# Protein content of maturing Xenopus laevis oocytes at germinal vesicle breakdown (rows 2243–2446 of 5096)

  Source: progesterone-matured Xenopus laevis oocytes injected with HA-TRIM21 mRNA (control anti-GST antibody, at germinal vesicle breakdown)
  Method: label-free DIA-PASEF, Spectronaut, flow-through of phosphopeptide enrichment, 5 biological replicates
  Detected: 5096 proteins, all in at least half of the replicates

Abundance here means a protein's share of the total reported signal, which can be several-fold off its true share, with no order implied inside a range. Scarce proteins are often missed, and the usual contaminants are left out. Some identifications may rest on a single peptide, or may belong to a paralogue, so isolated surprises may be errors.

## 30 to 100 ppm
  abcg2.L – ATP binding cassette subfamily G member 2 (Junior blood group) L homeolog isoform X1
  acad10.L – Acyl-CoA dehydrogenase family member 10 isoform X1
  acsl1.S – Long-chain-fatty-acid--CoA ligase
  actr5.S – Actin-related protein 5
  AK6 – Adenylate kinase isoenzyme 6
  akr1c2.L – Aldo-keto reductase family 1, member C2 L homeolog
  akt2-a – RAC-beta serine/threonine-protein kinase A
  aldob.L – Fructose-bisphosphate aldolase
  ap3m2.L – AP-3 complex subunit mu-2
  arhgap17.L – Rho GTPase-activating protein 17 isoform X1
  astl.L – Metalloendopeptidase
  bhmt – Betaine--homocysteine S-methyltransferase 1
  BiP – 78 kDa glucose-regulated protein
  birc7-b – Baculoviral IAP repeat-containing protein 7-B
  braf.L – non-specific serine/threonine protein kinase
  btf3.S – Transcription factor BTF3
  capns2.L – Calpain small subunit 1
  cat.2.S – Catalase
  cbr4 – Carbonyl reductase family member 4
  ccs.L – Superoxide dismutase copper chaperone
  Cds1 – Protein kinase Cds1
  chmp4b – Charged multivesicular body protein 4b
  clpp.S – ATP-dependent Clp protease proteolytic subunit
  commd9.L – COMM domain-containing protein 9
  COQ7 – 5-demethoxyubiquinone hydroxylase, mitochondrial
  cry-dash – Cryptochrome DASH
  csnk1a1 – Casein kinase I isoform alpha
  cttn.L – Cortactin L homeolog
  czib – CXXC motif containing zinc binding protein
  dcaf8 – DDB1- and CUL4-associated factor 8
  dctn2-a – Dynactin subunit 2-A
  dnajb11.S – DnaJ homolog subfamily B member 11
  dohh – Deoxyhypusine hydroxylase
  dpyd.L – Dihydropyrimidine dehydrogenase
  ece1.S – Endothelin-converting enzyme 1
  eif1ad – Probable RNA-binding protein EIF1AD
  elk4.S – ELK4, ETS transcription factor S homeolog isoform X2
  erh.S – Enhancer of rudimentary homolog
  ewsr1.L – Uncharacterized protein LOC734969 isoform X1
  fam98a.L – Uncharacterized protein
  fntb.L – Protein farnesyltransferase subunit beta
  FSCN1 – FSCN1 protein
  gclm.L – GCS light chain
  gga1.S – ADP-ribosylation factor-binding protein GGA1 isoform X2
  gins2 – DNA replication complex GINS protein PSF2
  gins3 – DNA replication complex GINS protein PSF3
  gltp-b – Glycolipid transfer protein B
  gnpda2 – Glucosamine-6-phosphate deaminase 2
  grwd1.L – Glutamate-rich WD repeat-containing protein 1
  gstz1.L – maleylacetoacetate isomerase
  hcfc1.S – Host cell factor 1
  hip1r.S – MGC83924 protein
  hnrnpa1 – Heterogeneous nuclear ribonucleoproteins A1 homolog
  ilf3-b – Interleukin enhancer-binding factor 3-B
  ipo8.L – Importin-8-like
  kif2c – Kinesin-like protein KIF2C
  kif5b.L – Kinesin-like protein
  LOC108697267 – AP-2 complex subunit alpha
  LOC108701659 – Phosphoribosyl pyrophosphate synthase-associated protein 2
  LOC108709728 – Cytoplasmic FMR1-interacting protein
  LOC108713018 – Inosine-5'-monophosphate dehydrogenase
  LOC108713401 – Microtubule-associated protein 1S
  LOC108714918 – AP-2 complex subunit alpha
  LOC108716123 – [histone H3]-lysine(4) N-trimethyltransferase
  LOC108719780 – Cleavage and polyadenylation specificity factor subunit 1-like isoform X1
  LOC121395518 – Nuclear transcription factor Y subunit beta
  LOC121397868 – NmrA-like family domain-containing protein 1
  LOC121399396 – Acidic leucine-rich nuclear phosphoprotein 32 family member
  lrrc47.L – B3/B4 tRNA-binding domain-containing protein
  lyrm4 – LYR motif-containing protein 4
  man2b2.L – Alpha-mannosidase
  mettl13 – eEF1A lysine and N-terminal methyltransferase
  MGC115178 – Histone deacetylase 10 L homeolog
  mrpl58.S – Large ribosomal subunit protein mL62
  mrps18a.L – Mitochondrial ribosomal protein S18A L homeolog isoform X1
  mrps18c.L – 28S ribosomal protein S18c, mitochondrial
  mrps21.L – 28S ribosomal protein S21, mitochondrial
  mrrf.L – Ribosome-recycling factor, mitochondrial
  msh6.L – DNA mismatch repair protein
  mtrf1l.L – Peptide chain release factor 1-like, mitochondrial isoform X1
  mzt1 – Mitotic-spindle organizing protein 1
  naa38-a – N-alpha-acetyltransferase 38-A, NatC auxiliary subunit
  naalad2.L – N-acetylated alpha-linked acidic dipeptidase 2 L homeolog isoform X1
  ncald – Neurocalcin-delta
  ncald.S – Neurocalcin-delta
  ncaph – Condensin complex subunit 2
  ndufa7.S – NADH dehydrogenase [ubiquinone] 1 alpha subcomplex subunit 7
  ndufaf3.L – NADH dehydrogenase [ubiquinone] 1 alpha subcomplex assembly factor 3
  ndufs1.L – NADH-ubiquinone oxidoreductase 75 kDa subunit, mitochondrial
  ndufs2.L – NADH dehydrogenase [ubiquinone] iron-sulfur protein 2, mitochondrial
  neb.L – Nebulin isoform X6
  nit2a – Omega-amidase NIT2-A
  npc1l1.S – NPC1-like intracellular cholesterol transporter 1
  nploc4.S – NPL4 homolog, ubiquitin recognition factor
  nrdc.S – Nardilysin
  oga.S – Protein O-GlcNAcase isoform X1
  ogt.L – UDP-N-acetylglucosamine--peptide N-acetylglucosaminyltransferase 110 kDa subunit
  osbpl11.L – Oxysterol-binding protein
  osbpl1a.L – Oxysterol-binding protein
  ostf1 – Osteoclast-stimulating factor 1
  pabpn1-b – Polyadenylate-binding protein 2-B
  pam-b – Peptidyl-glycine alpha-amidating monooxygenase B
  pcbd2.L – 4a-hydroxytetrahydrobiopterin dehydratase
  phlpp1.S – PH domain leucine-rich repeat protein phosphatase 1 isoform X1
  plk1 – Serine/threonine-protein kinase PLK1
  pof1b.L – Protein POF1B isoform X1
  polr2c.S – DNA-directed RNA polymerase RpoA/D/Rpb3-type domain-containing protein
  ppm1e.S – Protein phosphatase 1E
  ppp1cb – Serine/threonine-protein phosphatase PP1-beta catalytic subunit
  pptc7 – Protein phosphatase PTC7 homolog
  psma5.S – Proteasome subunit alpha type
  pura.S – Pura-prov protein
  pycr3.L – Pyrroline-5-carboxylate reductase
  rab10.S – Ras-related protein Rab-10
  rab18.S – Ras-related protein Rab-18
  rab21.S – Ras-related protein Rab-21
  rbbp4-a – Histone-binding protein RBBP4-A
  rbp2.L – Retinol-binding protein 2
  rex1bd.L – Required for excision 1-B domain-containing protein isoform X1
  rif1.S – replication Timing regulatory factor 1 S homeolog isoform X1
  rps6kb1.L – Ribosomal protein S6 kinase
  rragc.L – Ras-related GTP-binding protein
  ruvbl2.S – RuvB-like helicase
  sacm1l – Phosphatidylinositol-3-phosphatase SAC1
  sdhaf4.L – Succinate dehydrogenase assembly factor 4, mitochondrial
  selenbp1-a – Methanethiol oxidase
  sirt5-a – NAD-dependent protein deacylase sirtuin-5A, mitochondrial
  smchd1.L – Structural maintenance of chromosomes flexible hinge domain-containing protein 1
  sncg.L – Gamma-synuclein
  snx8.L – Sorting nexin-8
  srsf3.S – Serine/arginine-rich splicing factor 3 isoform X1
  stau1.S – Double-stranded RNA-binding protein Staufen homolog 1 isoform X2
  sumf1.L – Formylglycine-generating enzyme
  sympk – Symplekin
  syngr2.S – Synaptogyrin
  sytl2.S – Synaptotagmin like 2 S homeolog isoform X3
  tcn2.S – Transcobalamin-2
  thoc2.L – THO complex subunit 2
  thoc6.L – THO complex 6 L homeolog isoform X1
  timm13-b – Mitochondrial import inner membrane translocase subunit Tim13-B
  tmem258 – Dolichyl-diphosphooligosaccharide--protein glycosyltransferase subunit TMEM258
  tmem33.S – Transmembrane protein 33 isoform X2
  tpk1.L – Thiamine pyrophosphokinase
  ttc39b – Tetratricopeptide repeat protein 39B
  ttf2.S – transcription termination factor, RNA polymerase II S homeolog isoform X1
  tut4.L – RNA uridylyltransferase
  upf2.S – UPF2, regulator of nonsense mediated mRNA decay S homeolog isoform X2
  uso1.L – General vesicular transport factor p115
  usp40.L – ubiquitin carboxyl-terminal hydrolase 40 isoform X1
  usp47 – Ubiquitin carboxyl-terminal hydrolase 47
  usp7.L – Ubiquitin carboxyl-terminal hydrolase 7
  vdac2 – Non-selective voltage-gated ion channel VDAC2
  vps11.S – Vacuolar protein sorting-associated protein 11 homolog
  wdr70 – WD repeat-containing protein 70
  xab2.L – XPA binding protein 2
  XB1001290.L – Golgin subfamily B member 1 isoform X4
  XB5749127.L – Uncharacterized protein LOC100127296 isoform X2
  XB5896631.L – Glucuronokinase 1 isoform X1
  XB5951253.L – RNA helicase
  XELAEV_18005006mg – Small ribosomal subunit protein mS39
  XELAEV_18006614mg – GATA-type domain-containing protein
  XELAEV_18006928mg – Ubiquilin-1
  XELAEV_18008432mg – Uncharacterized protein
  XELAEV_18010365mg – AP complex subunit beta
  XELAEV_18010617mg – Huntingtin-interacting protein 1-related protein
  XELAEV_18012860mg – Nuclear pore complex protein Nup88
  XELAEV_18015097mg – PH domain-containing protein
  XELAEV_18015843mg – Spermatogenesis-associated serine-rich protein 2
  XELAEV_18016429mg – Proteasomal ATPase-associated factor 1
  XELAEV_18018281mg – Tr-type G domain-containing protein
  XELAEV_18019533mg – Serrate RNA effector molecule homolog
  XELAEV_18019825mg – NADP-dependent oxidoreductase domain-containing protein
  XELAEV_18019956mg – ENTH domain-containing protein
  XELAEV_18020264mg – GOLD domain-containing protein
  XELAEV_18020823mg – Signal peptidase complex catalytic subunit SEC11
  XELAEV_18022170mg – Sulfotransferase
  XELAEV_18022663mg – Uncharacterized protein
  XELAEV_18022865mg – PH domain-containing protein
  XELAEV_18023613mg – Microsomal glutathione S-transferase 3
  XELAEV_18023904mg – tRNA nucleotidyl transferase, CCA-adding, 1
  XELAEV_18024431mg – NADH dehydrogenase [ubiquinone] iron-sulfur protein 3, mitochondrial
  XELAEV_18025542mg – AB hydrolase-1 domain-containing protein
  XELAEV_18026722mg – protein-tyrosine-phosphatase
  XELAEV_180271525mg – 5'-nucleotidase domain containing 1
  XELAEV_18028086mg – ZP domain-containing protein
  XELAEV_18028391mg – Protein kinase domain-containing protein
  XELAEV_18029486mg – Ras-related protein Rab-23
  XELAEV_18031704mg – DEK-C domain-containing protein
  XELAEV_18032103mg – Orc1-like AAA ATPase domain-containing protein
  XELAEV_18033732mg – Small ribosomal subunit protein uS10
  XELAEV_18034460mg – Transcription factor A, mitochondrial
  XELAEV_18037954mg – Protein-arginine deiminase
  XELAEV_18039065mg – WH1 domain-containing protein
  XELAEV_18039461mg – Transmembrane emp24 domain-containing protein 10
  XELAEV_18039585mg – Glutaredoxin domain-containing protein
  XELAEV_18040364mg – Alpha-endosulfine
  XELAEV_18042817mg – Calsequestrin
  XELAEV_18042960mg – Mothers against decapentaplegic homolog
  XELAEV_18044525mg – Histone H2A/H2B/H3 domain-containing protein
  XELAEV_18047194mg – Heterogeneous nuclear ribonucleoprotein A3 homolog 2
  xpot.S – Exportin-T
  zar1.L – Zygote arrest protein 1.L
  zar1l.L – Protein ZAR1-like 1.L
  ZPY2 – Egg envelope glycoprotein